## Mus musculus Rpl39 (Large ribosomal subunit protein eL39)

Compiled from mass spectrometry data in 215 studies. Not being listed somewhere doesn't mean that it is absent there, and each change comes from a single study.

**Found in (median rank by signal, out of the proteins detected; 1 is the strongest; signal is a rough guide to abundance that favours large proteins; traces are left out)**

- small cell lung cancer cells; no. 120 of 5700 (1 study)
- BMA3.1A7 cells; no. 130 of 5500 (1 study)
- IMG microglial cells; no. 160 of 8100 (1 study)
- pancreas; no. 170 of 7400 (2 studies, 140 to 200)
- J774A.1 cells; no. 200 of 5900 (1 study)
- BV-2 cells; no. 240 of 6200 (3 studies, 200 to 340)
- immortalized bone marrow-derived macrophages; no. 220 of 4900 (2 studies, 170 to 270)
- embryonic fibroblasts; no. 280 of 6000 (12 studies, middle half 180 to 390)
- RAW264.7 cells; no. 300 of 5700 (2 studies, 170 to 430)
- cultured microglia; no. 350 of 7000 (1 study)
- GT1-7 cells; no. 280 of 4200 (1 study)
- CD8+ T cells; no. 360 of 6100 (10 studies, middle half 200 to 530)
- embryonic stem cells; no. 350 of 5600 (10 studies, middle half 210 to 1400)
- CD4+ T cells; no. 430 of 7400 (3 studies, 27 to 970)
- ovary; no. 600 of 7900 (1 study)
- Paneth cells; no. 460 of 4600 (1 study)
- Paneth cells (Mus musculus with Salmonella enterica); no. 470 of 4600 (1 study)
- Hoxb8-derived macrophages; no. 460 of 4300 (1 study)
- intestinal crypts; no. 450 of 4100 (1 study)
- primary myoblasts; no. 500 of 5000 (2 studies, 310 to 690)
- cancer-associated fibroblasts; no. 620 of 5500 (1 study)
- spleen; no. 820 of 8100 (7 studies, 120 to 5500)
- stomach; no. 810 of 8000 (2 studies, 530 to 1100)
- microglia; no. 740 of 6000 (3 studies, 85 to 1900)
- small intestine; no. 790 of 6900 (1 study)
- NIH-3T3 cells; no. 690 of 4900 (5 studies, 510 to 1800)
- calvarial osteoblasts; no. 710 of 4800 (1 study)
- spinal cord macrophages; no. 960 of 8400 (1 study)
- bone marrow inflammatory monocytes; no. 880 of 6700 (1 study)
- MEF cells; no. 780 of 5100 (1 study)
- intestinal epithelial cells; no. 940 of 7300 (1 study)
- Pfa1 cells; no. 710 of 4100 (1 study)
- lung adenocarcinoma cells; no. 830 of 5500 (1 study)
- Neuro-2a cells; no. 750 of 4400 (2 studies, 660 to 830)
- macrophages; no. 830 of 5500 (2 studies, 540 to 1100)
- gonadal white adipocytes; no. 1000 of 7600 (1 study)
- glomerulus; no. 1000 of 7400 (2 studies, 700 to 1400)
- intestinal organoids; no. 880 of 5300 (2 studies, 220 to 1500)
- hepatoma cells; no. 1100 of 8600 (1 study)
- intestine; no. 1100 of 7800 (2 studies, 520 to 1600)
- thymus; no. 1100 of 7800 (3 studies, 790 to 2200)
- leukemia stem cells; no. 1000 of 6100 (2 studies, 380 to 1700)
- mIMCD-3 cells; no. 890 of 4700 (1 study)
- jejunum; no. 970 of 5400 (3 studies, 930 to 1600)
- blastocyst; no. 960 of 5200 (2 studies, 310 to 1600)
- cytotoxic T cells; no. 1100 of 6400 (4 studies, 500 to 1800)
- muscle stem cells; no. 1000 of 5900 (2 studies, 460 to 1600)
- kidney medullary cells; no. 910 of 4200 (1 study)
- mast cells; no. 1200 of 6600 (1 study)
- colon; no. 940 of 3900 (5 studies, 130 to 1200)
- bone marrow-derived macrophages; no. 1100 of 5600 (4 studies, 270 to 1700)
- fetal liver HSPCs; no. 940 of 3800 (1 study)
- LM3 cells; no. 1200 of 5800 (1 study)
- cardiomyocytes; no. 1200 of 5500 (1 study)
- lineage-negative bone marrow cells; no. 1000 of 4000 (1 study)
- primary neurons; no. 1600 of 9200 (1 study)
- induced regulatory T cells; no. 1000 of 3800 (1 study)
- MII oocytes; no. 1200 of 5200 (2 studies, 1100 to 1300)
- liver; no. 1300 of 5400 (39 studies, middle half 740 to 2400)
- blood progenitor cells; no. 1600 of 8300 (1 study)
- dorsal root ganglion; no. 1700 of 8800 (2 studies, 1200 to 2200)
- kidney; no. 1500 of 6300 (8 studies, middle half 990 to 2100)
- bone marrow monocytes; no. 1300 of 4100 (1 study)
- brown adipose tissue; no. 1500 of 5400 (4 studies, 1200 to 4100)
- bone marrow pro/pre-B cells; no. 1300 of 4200 (1 study)
- skeletal muscle; no. 1500 of 4600 (5 studies, 920 to 3900)
- naive CD4+ T cells; no. 1200 of 3100 (1 study)
- kidney (Mus musculus with Mouse kidney parvovirus); no. 990 of 2100 (1 study)
- tibialis anterior muscle; no. 1200 of 3000 (1 study)
- hepatocytes; no. 1500 of 4900 (2 studies, 1400 to 1700)
- olfactory bulb; no. 1300 of 3600 (1 study)
- right ventricle; no. 1500 of 4800 (2 studies, 1100 to 2000)
- spinal cord stem cell cultures; no. 2000 of 7700 (1 study)
- osteoclasts; no. 1400 of 3500 (1 study)
- Purkinje cells; no. 1200 of 2600 (1 study)
- ileum; no. 1800 of 6100 (1 study)
- late 1-cell embryo; no. 1800 of 5200 (2 studies, 1400 to 2300)
- brain; no. 1900 of 5400 (12 studies, middle half 1100 to 2100)
- tail tendon; no. 1300 of 2300 (1 study)
- immortalized macrophages; no. 1600 of 3400 (2 studies, 560 to 2600)
- left ventricle; no. 1900 of 4800 (3 studies, 740 to 2800)
- pulmonary artery smooth muscle cells; no. 1300 of 2200 (1 study)
- back skin; no. 1700 of 3600 (1 study)
- late 2-cell embryo; no. 2100 of 5200 (2 studies, 1500 to 2700)
- distal colon; no. 2300 of 6000 (1 study)
- activated CD4+ T cells; no. 1900 of 4400 (1 study)
- proximal colon; no. 2300 of 5900 (1 study)
- forepaw; no. 1800 of 3500 (1 study)
- embryonic cerebral cortex; no. 2400 of 6200 (2 studies, 1800 to 3000)
- paw skin; no. 2600 of 6900 (2 studies, 1800 to 3400)
- prefrontal cortex; no. 2600 of 5100 (1 study)
- fibroblasts; no. 3600 of 7900 (1 study)
- round spermatids; no. 3000 of 5200 (1 study)
- Hepa 1-6 cells; no. 3700 of 7800 (1 study)
- testis; no. 4500 of 9600 (2 studies, 3400 to 5600)
- blood myeloid cells; no. 3800 of 6000 (1 study)

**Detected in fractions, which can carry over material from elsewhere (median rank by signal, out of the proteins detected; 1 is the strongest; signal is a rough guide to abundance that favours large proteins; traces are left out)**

- embryonic stem cells, acid-extracted histones; no. 160 of 1200 (1 study)
- GT1-7 cells, light organelle pellet; no. 330 of 3500 (1 study)
- GT1-7 cells, mitochondria; no. 340 of 3400 (1 study)
- iKras PDAC cells, RNA-bound proteins (OOPS interface); no. 300 of 2200 (1 study)
- embryonic stem cells, nucleus; no. 530 of 6700 (1 study)
- mesothelial cells, cytosol; no. 470 of 4200 (1 study)
- iKras PDAC cells, OOPS organic phase; no. 440 of 2600 (1 study)
- small intestinal epithelial cells, cytosol; no. 670 of 4900 (1 study)
- cortical neurons, membranes; no. 430 of 1900 (1 study)
- inferior colliculus, synaptosome-enriched P2 fraction; no. 680 of 4700 (1 study)
- cerebral cortex, cytosol; no. 950 of 8200 (1 study)
- mesothelial cells, membranes; no. 900 of 6000 (1 study)
- bone marrow, cytoplasm; no. 1100 of 8000 (1 study)
- hippocampus, cytosol; no. 1100 of 7800 (1 study)
- liver, membranes; no. 760 of 3500 (1 study)
- hepatic stellate cells, membranes; no. 830 of 3900 (1 study)
- small intestinal epithelial cells, membranes; no. 1100 of 6400 (1 study)
- hepatic stellate cells, cytosol; no. 800 of 3100 (1 study)
- embryonic stem cells, chromatin; no. 1500 of 6100 (2 studies, 870 to 2100)
- cerebral cortex, synaptosomes; no. 1800 of 8100 (1 study)
- hippocampus, synaptosomes; no. 1800 of 8100 (1 study)

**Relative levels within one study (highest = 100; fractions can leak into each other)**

- thymus 100, spleen 94, lung 38
- blastocyst 100, morula 57, 8-cell embryo 30, MII oocytes 26, down to late 2-cell embryo 17
- dorsal root ganglion 100, paw skin 70, dorsal spinal cord 29
- fractions of neural stem cells: cytosol 100, whole 28, nucleus 12
- fractions of 4T1 cells: small extracellular vesicles 100, 2800 g pellet 99, large extracellular vesicles 45, blebbisomes 5, down to motile vesicles 1

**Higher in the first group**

- 8-cell embryo vs 4-cell embryo — mouse oocytes and preimplantation embryos — 1.6x (n=3)
- anti-CD40 + IL-4 (40 h) vs naive — B cells purified from lymph nodes of adult C57BL/6 mice — 1.8x (n=3)
- anti-IgM + anti-CD40 + IL-4 (40 h) vs naive — B cells purified from lymph nodes of adult C57BL/6 mice — 1.7x (n=3)
- anti-IgM + IL-4 (40 h) vs naive — B cells purified from lymph nodes of adult C57BL/6 mice — 2.1x (n=3)
- mTOR inhibitor (2 days) vs normal E4.5 — single pre-implantation mouse embryos — 2.3x (n=5)
- FOXO inhibitor vs none, both under mTOR inhibitor for 5 days — single pre-implantation mouse embryos — 1.5x (n=4)
- LPS (24 h) vs untreated, wild type — bone marrow-derived macrophages from mice — 4.7x (n=3)
- CD3/CD28 stimulation for 48 h vs not stimulated, Foxk1 knockout — CD8+ T cells from wild-type mice — 1.8x (n=4)
- heterozygous Chchd10 mutant knock-in vs wild type — heart tissue of mice — 1.4x (n=4)
- LPS (6 h) vs untreated — immortalized mouse macrophages (wild type) — 3.6x (n=3)
- LPS (24 h) vs untreated — immortalized mouse macrophages (wild type) — 2.6x (n=3)
- NPLC0393 vs no NPLC0393, both with CCl4 — liver of male C57BL/6 mice — 2.4x (n=3)
- IgE and IL-4 vs untreated — cultured primary mouse mast cells — 1.7x (n=4)
- APP NL-G-F knock-in vs wild type, 12 months old — CD11b-positive microglia isolated from cerebrum of mice — 1.5x (n=3)

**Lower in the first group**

- activated vs naive — primary B cells from mouse lymph nodes — 2.5x (n=3)
- anti-CD40 (40 h) vs naive — B cells purified from lymph nodes of adult C57BL/6 mice — 1.6x (n=3)
- CYLD-deficient vs wild-type, day 3 of reprogramming — mouse embryonic fibroblasts and early iPSC colonies during reprogramming with Yamanaka factors — 2.6x (n=3)
- CYLD-deficient vs wild-type, day 4 of reprogramming — mouse embryonic fibroblasts and early iPSC colonies during reprogramming with Yamanaka factors — 2.6x (n=3)
- day 3 vs day 0 of reprogramming, CYLD-deficient — mouse embryonic fibroblasts and early iPSC colonies during reprogramming with Yamanaka factors — 1.8x (n=3)
- 50 nM rapamycin (40 h) vs DMSO in Elp3 knockout cells — mouse EPP2 pancreatic cancer cells with doxycycline-induced Cas9 — 2.3x (n=5)
- hymeglusin vs untreated control — mouse small intestinal organoids grown in culture — 2.4x (n=3)
- differentiated enterocyte-like state (Wnt inhibition with IWP-2) vs crypt-like state (Wnt stimulation with CHIR99021) — mini-gut organoids grown from mouse Lgr5+ intestinal stem cells in Matrigel — 1.6x (n=3)
- differentiated (Wnt inhibition, IWP-2) vs crypt-like (Wnt stimulation, CHIR99021) — mini-gut organoids grown in Matrigel from mouse Lgr5+ intestinal stem cells — 1.6x (n=3)
- methionine-deprived diet vs control diet, both after ischemia-reperfusion injury — kidney of male mice — 1.6x (n=3)
- CCl4 vs olive oil control — liver of male C57BL/6 mice — 1.4x (n=3)
- liver-specific Lonp1 knockout vs wild type — liver of mice — 1.6x (n=3)
- high-fat diet vs normal chow diet — liver of mice — 1.6x (n=8)

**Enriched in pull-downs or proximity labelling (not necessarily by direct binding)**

- ID4 pull-down vs IgG control — anti-ID4 pull-downs from mouse Comma-Dβ mammary epithelial cells vs anti-IgG pull-downs from mouse Comma-Dβ mammary epithelial cells — 2x (n=6)
- BirA*-LSD1 pull-down vs BirA*-NLS, before retinoic acid — streptavidin pull-downs from mouse embryonic stem cells stably expressing BirA* fusion proteins — 2.6x (n=4)
- EU-labelled vs no-EU control, 0 h of NANOG degradation — EU-RNA click-chemistry pull-downs from mouse embryonic stem cells — quantified only in EU 0 h (n=3)
- EU-labelled vs no-EU control, 6 h of NANOG degradation — EU-RNA click-chemistry pull-downs from mouse embryonic stem cells — quantified only in EU 6 h (n=3)
- KLF5 antibody pull-down vs IgG control — anti-KLF5 and control IgG immunoprecipitations from mouse E14 embryonic stem cells — quantified only in ESC KLF5 (n=3)
- ZDHHC20 Y181G vs wild-type ZDHHC20, both with C18-Bz palmitate probe — probe-labelled protein pull-downs from mouse PDA530 Met pancreatic cancer cells overexpressing ZDHHC20 — 2.5x (n=4)
- Flag-EZH2 pull-down vs untagged control — anti-FLAG pull-downs from testis nuclear extracts of adult mice — quantified only in EZH2-Flag (n=2)

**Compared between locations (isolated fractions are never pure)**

- MoVes vs small EVs — extracellular vesicles from mouse 4T1 breast cancer cells — 59x lower (n=3)
- MoVes vs large EVs — extracellular vesicles from mouse 4T1 breast cancer cells — 35x lower (n=3)
- brain capillary fraction vs whole brain lysate — Mus musculus — 1.7x higher (n=4)
- dorsal spinal cord vs dorsal root ganglia — Mus musculus — 3.4x lower (n=6)
- kidney vs liver, ZT7 — Mus musculus nuclear extract — 2.8x lower (n=3)
- Lgr5-high cells vs Lgr5-low cells — Mus musculus — 2.8x higher (n=12)
- nucleus vs whole cell input — mouse neural stem cells — 2.4x lower (n=4)
- nucleus vs cytosol — mouse neural stem cells — 8.1x lower (n=4)